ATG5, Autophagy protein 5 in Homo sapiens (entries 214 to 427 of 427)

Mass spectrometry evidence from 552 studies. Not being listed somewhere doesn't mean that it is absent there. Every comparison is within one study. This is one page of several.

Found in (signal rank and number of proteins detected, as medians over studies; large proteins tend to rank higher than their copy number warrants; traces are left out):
• BT-549 cells [no. 3700 of 7000 (3 studies, 2500 to 5000)]
• LS1034 cells [no. 3900 of 7900 (1 study)]
• U2OS cells [no. 3700 of 7000 (10 studies, middle half 3200 to 4200)]
• fibroblasts [no. 3300 of 5700 (4 studies, 2800 to 4500)]
• iPSC-derived astrocytes (Homo sapiens with JC polyomavirus) [no. 3800 of 7600 (1 study)]
• HEL cells [no. 3300 of 5500 (1 study)]
• substantia nigra [no. 3200 of 5200 (1 study)]
• fibroblasts (Homo sapiens with Murine respirovirus) [no. 3800 of 7300 (1 study)]
• pluripotent stem cells [no. 3300 of 5600 (1 study)]
• hTERT RPE-1 cells [no. 3800 of 7100 (3 studies, 1700 to 3800)]
• bladder cancer cell lines [no. 3100 of 4900 (1 study)]
• trophoblast stem cells [no. 3200 of 5200 (2 studies, 3000 to 3400)]
• U937 cells [no. 3700 of 6800 (2 studies, 3300 to 4100)]
• HMy2.C1R cells [no. 3900 of 7700 (1 study)]
• lymphoma cell lines [no. 4300 of 9100 (1 study)]
• breast tumor [no. 3700 of 6700 (1 study)]
• MCF-7 cells [no. 3800 of 7000 (14 studies, middle half 3600 to 4100)]
• HEK293 cells [no. 3800 of 7200 (23 studies, middle half 3200 to 4700)]
• HFFF-TERT fibroblasts [no. 3700 of 6900 (2 studies, 3500 to 4000)]
• MV4-11 cells [no. 3900 of 7400 (3 studies, 3700 to 4300)]
• colon mucosa [no. 2900 of 4200 (1 study)]
• Huh7 cells (Homo sapiens with MERS coronavirus) [no. 3700 of 6900 (1 study)]
• A673 cells [no. 3500 of 5900 (2 studies, 2700 to 4300)]
• foreskin fibroblasts [no. 3200 of 4900 (2 studies, 1300 to 5000)]
• bone marrow mesenchymal stem cells [no. 3800 of 7100 (1 study)]
• NALM-6 cells [no. 4100 of 8100 (1 study)]
• giant cell tumor of bone cells [no. 3800 of 7000 (1 study)]
• induced hepatocytes [no. 3500 of 5900 (1 study)]
• SK-N-BE(2)-C cells [no. 3200 of 4700 (1 study)]
• HPNE cells [no. 3200 of 4900 (1 study)]
• HEK293T cells (Homo sapiens with Severe acute respiratory syndrome coronavirus 2) [no. 3300 of 5200 (1 study)]
• lung tumor [no. 3700 of 6600 (3 studies, 3200 to 4700)]
• A549 cells [no. 3900 of 7200 (19 studies, middle half 3300 to 4300)]
• IMR-90 cells [no. 4000 of 7500 (1 study)]
• osteosarcoma cells [no. 3900 of 7100 (1 study)]
• iPSC-derived midbrain progenitor cells [no. 3800 of 6700 (1 study)]
• SW1463 cells [no. 4300 of 8600 (1 study)]
• umbilical vein endothelial cells [no. 3500 of 5900 (2 studies, 3500 to 3600)]
• embryonic stem cells [no. 4200 of 8100 (4 studies, 3500 to 5800)]
• Jurkat cells [no. 3900 of 7100 (10 studies, middle half 3300 to 4200)]
• induced pluripotent stem cells [no. 4100 of 7800 (11 studies, middle half 3500 to 4700)]
• HUVEC-CS cells [no. 3600 of 5900 (1 study)]
• AC16 cells [no. 3800 of 6500 (2 studies, 3700 to 3800)]
• vertebra bone marrow [no. 3400 of 5400 (1 study)]
• A549-hACE2 cells [no. 3800 of 6700 (1 study)]
• HFFF-TERT fibroblasts (Homo sapiens with Vaccinia virus) [no. 3900 of 6900 (2 studies, 3700 to 4100)]
• HFFF-TERT fibroblasts (Homo sapiens with human cytomegalovirus) [no. 3600 of 5800 (1 study)]
• NCI-H2030 cells [no. 3500 of 5600 (2 studies, 3000 to 4000)]
• iPSC-derived midbrain dopaminergic neurons [no. 3900 of 6800 (2 studies, 3700 to 4000)]
• A549-hACE2 cells (Homo sapiens with Severe acute respiratory syndrome coronavirus 2) [no. 3800 of 6700 (1 study)]
• RCC4 cells [no. 3700 of 6300 (1 study)]
• H460 cells [no. 3800 of 6500 (1 study)]
• patient-derived tumoroids [no. 3800 of 6600 (1 study)]
• SK-N-SH cells (Homo sapiens with Severe acute respiratory syndrome coronavirus 2) [no. 3200 of 4600 (1 study)]
• SK-N-BE(2) cells [no. 3800 of 6600 (2 studies)]
• MCF10A cells [no. 4100 of 7400 (3 studies, 3600 to 4400)]
• MDA-MB-468 cells [no. 3900 of 6700 (3 studies, 2900 to 3900)]
• osteoblasts [no. 4000 of 7100 (1 study)]
• KM12 cells [no. 3500 of 5500 (2 studies, 2700 to 4300)]
• MDA-MB-231 cells [no. 3800 of 6400 (13 studies, middle half 2700 to 4000)]
• 2-cell embryo [no. 3700 of 6100 (1 study)]
• cultured breast cell line [no. 4000 of 6900 (1 study)]
• mesenchymal stem cells [no. 4000 of 6900 (2 studies, 3900 to 4100)]
• HFF-1 cells [no. 4100 of 7200 (2 studies, 3700 to 4500)]
• low-grade serous ovarian carcinoma cell lines [no. 3600 of 5500 (1 study)]
• BLM cells [no. 4300 of 7700 (1 study)]
• MEG-01 cells [no. 4200 of 7300 (2 studies, 3300 to 5000)]
• NCI-H1568 cells [no. 4100 of 7200 (1 study)]
• Capan-2 cells [no. 3400 of 4900 (1 study)]
• Hs 578T cells [no. 3600 of 5500 (1 study)]
• valve interstitial cells [no. 4300 of 7600 (1 study)]
• OPM-2 cells [no. 4400 of 8100 (1 study)]
• NCI-H1975 cells [no. 4400 of 7900 (1 study)]
• IGROV1 cells [no. 3500 of 5200 (1 study)]
• colorectal tumor [no. 4400 of 8000 (2 studies, 4100 to 4800)]
• Ewing sarcoma xenograft tumors (Homo sapiens with Mus musculus) [no. 3700 of 5600 (1 study)]
• tonsil [no. 3500 of 5000 (1 study)]
• LP-1 cells [no. 4500 of 8100 (1 study)]
• bone marrow plasma cells [no. 3800 of 5900 (1 study)]
• DKFZ-BT40 cells [no. 3700 of 5600 (1 study)]
• brain [no. 4000 of 6300 (1 study)]
• A375 cells [no. 4400 of 8000 (5 studies, 3100 to 5300)]
• MOLT-4 cells [no. 3900 of 6100 (1 study)]
• SU.86.86 cells [no. 4400 of 7900 (1 study)]
• skin [no. 3600 of 5200 (1 study)]
• SCaBER cells [no. 3700 of 5400 (1 study)]
• midbrain organoids [no. 4000 of 6300 (1 study)]
• HaCaT cells [no. 4600 of 8400 (3 studies, 3900 to 4900)]
• HL-60 cells [no. 3700 of 5300 (3 studies, 2000 to 3900)]
• KBM-7 cells [no. 4400 of 7500 (1 study)]
• iPSC-derived neurons [no. 4400 of 7500 (4 studies, 3000 to 4600)]
• left atrium [no. 3700 of 5300 (1 study)]
• esophagus [no. 3900 of 6000 (1 study)]
• MRC-5 cells [no. 3900 of 5900 (1 study)]
• A2780 cells [no. 4400 of 7600 (2 studies, 4300 to 4600)]
• iPSC-derived astrocytes [no. 4200 of 6900 (2 studies, 3700 to 4800)]
• glioma stem cells [no. 4700 of 8500 (2 studies, 4500 to 5000)]
• gastric cancer cell lines [no. 4400 of 7500 (1 study)]
• MM6 cells [no. 4000 of 5900 (1 study)]
• 1BR3-hTERT cells [no. 4400 of 7400 (1 study)]
• MelJuSo cells [no. 4200 of 6700 (1 study)]
• MRC-5 cells (Homo sapiens with Simian adenovirus Y25 with Severe acute respiratory syndrome coronavirus 2) [no. 4000 of 5900 (1 study)]
• Merkel cell carcinoma xenograft tumor (Homo sapiens with Mus musculus) [no. 5400 of 11000 (1 study)]
• luminal progenitor cells [no. 4000 of 5800 (1 study)]
• HAP1 cells [no. 4500 of 7600 (5 studies, 3100 to 4700)]
• induced neurons [no. 4600 of 7600 (3 studies, 3500 to 4900)]
• D283 Med cells [no. 5100 of 9600 (1 study)]
• SW620 cells [no. 4300 of 6800 (3 studies, 3800 to 4600)]
• KYSE-270 cells [no. 4800 of 8300 (1 study)]
• SW1990 cells [no. 4400 of 7000 (1 study)]
• EGI-1 cells [no. 4000 of 5800 (1 study)]
• iPSC-derived neural cells [no. 4800 of 8300 (1 study)]
• Flp-In 293 cells [no. 4600 of 7700 (1 study)]
• SH-SY5Y cells [no. 4900 of 8600 (8 studies, middle half 4600 to 5300)]
• OCI-AML5 cells [no. 4100 of 5900 (1 study)]
• Mono-Mac-6 cells [no. 4200 of 6000 (1 study)]
• cultured cancer cells [no. 4900 of 8300 (1 study)]
• iPSC-derived neuronal cells [no. 4700 of 7600 (1 study)]
• MEL202 R625G-DEG cells [no. 4800 of 7900 (1 study)]
• iPSC-derived cardiomyocytes [no. 4400 of 6500 (3 studies, 2500 to 5200)]
• ovarian clear cell carcinoma cells [no. 4300 of 6100 (1 study)]
• mammary xenograft tumor (Homo sapiens with Mus musculus) [no. 4900 of 8100 (1 study)]
• A-498 cells [no. 4700 of 7400 (1 study)]
• Caco-2 cells (Homo sapiens with Severe acute respiratory syndrome coronavirus 2) [no. 4700 of 7400 (1 study)]
• Huh7 cells (Homo sapiens with Severe acute respiratory syndrome coronavirus 2) [no. 4800 of 7600 (1 study)]
• neural progenitor cells [no. 4700 of 7300 (3 studies, 2600 to 4700)]
• 293T cells [no. 4800 of 7600 (1 study)]
• LPS141 cells [no. 4500 of 6600 (1 study)]
• HaCaT cells (Homo sapiens with Human alphaherpesvirus 1) [no. 4500 of 6600 (1 study)]
• iPSC-derived cardiac cells [no. 4600 of 6800 (1 study)]
• kidney tubulointerstitium [no. 4600 of 6800 (1 study)]
• 293T cells (Homo sapiens with Severe acute respiratory syndrome coronavirus 2) [no. 4800 of 7600 (1 study)]
• Ishikawa cells [no. 4600 of 6800 (1 study)]
• SK-MEL-147 cells [no. 5000 of 8000 (1 study)]
• prostate cancer cells [no. 5500 of 9600 (1 study)]
• transplanted colon organoids [no. 4600 of 6700 (1 study)]
• liver metastasis [no. 4700 of 7000 (1 study)]
• AML cells [no. 4600 of 6600 (1 study)]
• embryoid bodies [no. 4800 of 7200 (1 study)]
• head and neck squamous cell carcinoma tumor [no. 5500 of 9200 (1 study)]
• colon organoids [no. 5000 of 7500 (1 study)]
• LNCaP cells [no. 5100 of 7600 (2 studies, 4300 to 5800)]
• articular chondrocytes [no. 5000 of 7200 (1 study)]
• HMC3 cells [no. 5300 of 8200 (1 study)]
• MAST109 cells [no. 5500 of 8700 (1 study)]
• T-ALL cells [no. 5100 of 7500 (1 study)]
• T-REx-293 cells [no. 5700 of 8900 (1 study)]
• Mast97 cells [no. 5800 of 8700 (1 study)]
• ARPE-19 cells [no. 5700 of 8300 (1 study)]
• NCI-H660 cells [no. 6200 of 9500 (1 study)]
• KCNR cells [no. 6100 of 8700 (1 study)]

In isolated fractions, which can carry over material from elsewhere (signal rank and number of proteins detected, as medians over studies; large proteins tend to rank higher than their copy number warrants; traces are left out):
• Expi293F cells, extracellular vesicles [no. 710 of 2900 (1 study)]

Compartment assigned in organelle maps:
• cytosol [U2OS cells, NCI-H727 cells, HEK293 cells, SGBS adipocytes, SGBS preadipocytes, A549 cells]

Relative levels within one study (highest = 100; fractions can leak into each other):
• HCC1419 cells 100, BT-20 cells 90, HCC38 cells 76, MDA-MB-157 cells 71, down to T47D cells 45
• HT-29 cells 100, induced pluripotent stem cells 81, RKO cells 38
• RPMI-7951 cells 100, SK-MEL-3 cells 88, SK-MEL-1 cells 68, G-361 cells 64, down to SH-4 cells 32
• COR-L24 cells 100, TT cells 44, SU.86.86 cells 31, KYSE-270 cells 20
• K562 cells 100, SK-MEL-2 cells 96, MCF7 cells 93, NCI-H2030 cells 84, down to SK-MEL-147 cells 47
• AsPC-1 cells 100, PANC-1 cells 51, Panc 10.05 cells 29, SW1990 cells 25, down to HPAC cells 12
• HLE cells 100, Huh7 cells 99, SNU-387 cells 93, Hep3B cells 86, down to PH5CM-LTb1 cells 43
• fractions of neural stem cells: cytosol 100, whole 82, nucleus 26

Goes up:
• BRAF-inhibitor-resistant A375R vs parental A375, both DMSO-treated, in BRAF-inhibitor-resistant human A375R melanoma cells selected with PLX4032 vs human A375 melanoma cells: 1.6× (n=4)
• NS1 G184R vs NS1 G184 virus (dsRNA-binding mutant, F103/M106 background), in human A549 cells: 1.5× (n=6)
• triple-negative breast tumor vs matched adjacent non-tumor tissue, in surgically resected breast tissue from patients with triple-negative breast cancer: 2× (n=9)
• SARS-CoV-2 infection (24 h) vs mock, in human Calu-3 cells: 1.4× (n=3)
• 5 µM FRB44 vs untreated, in patient-derived GNS166 glioma stem cells cultured as adherent neural stem cell cultures: 1.7× (n=4)
• 5 µM FRB56 vs untreated, in patient-derived GNS166 glioma stem cells cultured as adherent neural stem cell cultures: 1.8× (n=4)
• COX6B1 knockout vs wild type, in human HEK293 cells: 1.5× (n=3)
• venetoclax-azacitidine resistant subline vs parental, in human HL-60 acute myeloid leukemia cells: 1.8× (n=4)
• Torin2 (24 h) vs DMSO, in human HMC3 microglial cells: 1.7× (n=3)
• induced hepatocytes vs iPSCs, both control, in induced hepatocytes differentiated from human iPSCs in culture vs human induced pluripotent stem cells: 2.2× (n=5)
• chronic BRAF-inhibitor resistant vs parental, both DMSO-treated, in human K029A melanoma cells: 1.4× (n=3)
• day 15 of differentiation vs day 0, wild type, in human LUHMES cells differentiated towards neurons in culture: 1.6× (n=3)
• FGF2 (24 h) vs control, in human MCF-7 breast cancer cells: 1.6× (n=3)
• radioresistant vs parental (radiosensitive), in human MDA-MB-231 triple-negative breast cancer cells: 1.5× (n=3)
• differentiated vs undifferentiated, wild type, in human SH-SY5Y neuroblastoma cells: 1.6× (n=3)
• differentiation for 10 days vs undifferentiated, wild type, in human SH-SY5Y neuroblastoma cells: 1.5× (n=3)
• etoposide-resistant WERI-ETOR vs parental WERI-RB1, in human WERI-RB1 retinoblastoma cells: 2.1× (n=5)

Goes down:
• 22Rv1 prostate cancer cells vs benign RWPE-1 cells, both in MEM, in human 22Rv1 prostate cancer cells vs human RWPE-1 benign prostate epithelial cells: 1.5× (n=3)
• EBV infection (4 days) vs uninfected, in primary B cells isolated from human peripheral blood and cultured: 1.4× (n=3)
• EBV infection (7 days) vs uninfected, in primary B cells isolated from human peripheral blood and cultured: 1.5× (n=3)
• EBV infection (14 days) vs uninfected, in primary B cells isolated from human peripheral blood and cultured: 1.5× (n=3)
• EBV infection (28 days) vs uninfected, in primary B cells isolated from human peripheral blood and cultured: 1.5× (n=3)
• cortical organoids (BrainPhys medium) vs undifferentiated iPSCs, in 10-week cortical organoids differentiated from human induced pluripotent stem cells vs human induced pluripotent stem cells (UCLiOO017-A-1 line): 1.9× (n=3)
• doxycycline-induced EWSR1-FLI1 knockdown vs untreated, in human EW-1 Ewing sarcoma cells with doxycycline-inducible EWSR1-FLI1 shRNA: 1.5× (n=3)
• Ngn2-induced neurons (18 days) vs hiPSCs, in human hiPSC-derived Ngn2-induced neurons vs human hiPSCs: 1.7× (n=2)
• ATG12 knockout vs wild type, in day-12 induced neurons derived from human H9 embryonic stem cells: 1.9× (n=4)
• ATG12 knockout vs wild type, in human H9 embryonic stem cell-derived induced neurons at day 20 of differentiation: 2.2× (n=4)
• iPSC 201B7 vs parental dermal fibroblasts, in human induced pluripotent stem cells 201B7 vs human dermal fibroblasts HDF1388 in culture: 7.2× (n=3)
• day 60 vs day 5 of maturation, cTnC D65A mutant, in human iPSC-derived cardiomyocytes: 2.4× (n=3)
• day 7 of neuronal differentiation vs undifferentiated iPSCs, in human KOLF2.1J iPSCs differentiated into neurons in culture: 1.6× (n=5)
• day 21 of neuronal differentiation vs undifferentiated iPSCs, in human KOLF2.1J iPSCs differentiated into neurons in culture: 1.7× (n=5)
• day 28 of neuronal differentiation vs undifferentiated iPSCs, in human KOLF2.1J iPSCs differentiated into neurons in culture: 2.1× (n=5)
• day 7 of differentiation vs day 0 iPSCs, in human Ff-I01 iPSCs differentiated into hepatocyte-like cells in 2D culture: 1.7× (n=3)
• day 9 of differentiation vs day 0 iPSCs, in human Ff-I01 iPSCs differentiated into hepatocyte-like cells in 2D culture: 1.5× (n=3)
• day 11 of differentiation vs day 0 iPSCs, in human Ff-I01 iPSCs differentiated into hepatocyte-like cells in 2D culture: 1.6× (n=3)
• day 13 of differentiation vs day 0 iPSCs, in human Ff-I01 iPSCs differentiated into hepatocyte-like cells in 2D culture: 1.4× (n=3)
• LNCaP prostate cancer cells vs benign RWPE-1 cells, both in MEM, in human LNCaP prostate cancer cells vs human RWPE-1 benign prostate epithelial cells: 1.5× (n=3)
• STAU1 knockdown vs control, in human RD embryonal rhabdomyosarcoma cells: 1.5× (n=3)
• FB23-2 (8 µM, 24 h) vs DMSO, in patient-derived SU-DIPGXIII diffuse midline glioma cells: quantified only in DMSO control (n=3)

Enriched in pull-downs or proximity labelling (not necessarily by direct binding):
• N-terminally tagged FIP200 proximity labeling vs HA-miniTURBO-GFP, in miniTURBO proximity-labeling pull-downs from human cells stably expressing HA-miniTURBO constructs: 16× (n=3)
• Sid bait pull-down vs resin without bait, monensin-treated cells, in Sid-bait resin pull-downs from human cultured cells: quantified only in monensin, Sid (n=3)
• HA lysosome IP vs FLAG control IP, both mepazine-treated, in lysosome immunoprecipitates (LysoIP, HA-tagged) from patient-derived glioblastoma stem-like cells vs FLAG-tag control immunoprecipitates from patient-derived glioblastoma stem-like cells: quantified only in HA mepazine (n=4)
• GFP-FIP200 pull-down vs GFP alone, complete medium, in GFP-Trap pull-downs from doxycycline-induced human Flp-In T-REx 293 cells: 31× (n=3)
• GFP-FIP200 pull-down vs GFP alone, EBSS starvation for 2 h, in GFP-Trap pull-downs from doxycycline-induced human Flp-In T-REx 293 cells: 29× (n=3)
• GFP-GABARAPL2 pull-down vs GFP-3xFLAG alone, in anti-GFP pull-downs from human MCF-7 cells expressing doxycycline-induced GFP-tagged proteins: quantified only in GABARAPL2 (n=4)
• GFP-LC3B pull-down vs GFP-3xFLAG alone, in anti-GFP pull-downs from human MCF-7 cells expressing doxycycline-induced GFP-tagged proteins: quantified only in LC3B (n=4)

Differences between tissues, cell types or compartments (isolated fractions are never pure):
• late vs early endosomes, infected without amphotericin B, in Homo sapiens A549 cells: 2.2× higher (n=3)
• nucleus vs cytosol, resting cells, in Homo sapiens CD4+ T cells: 4.4× lower (n=3)
• membrane/organelle fraction vs cytosol, resting cells, in Homo sapiens CD4+ T cells: 2.5× lower (n=3)
• HLE cells vs PH5CH hepatocytes, in Homo sapiens: 1.6× higher (n=3)
• nucleus vs whole cell input, in human neural stem cells: 3× lower (n=4)
• nucleus vs cytosol, in human neural stem cells: 3.4× lower (n=4)
• RKO cells vs iPSCs, in Homo sapiens: 2.2× lower (n=3)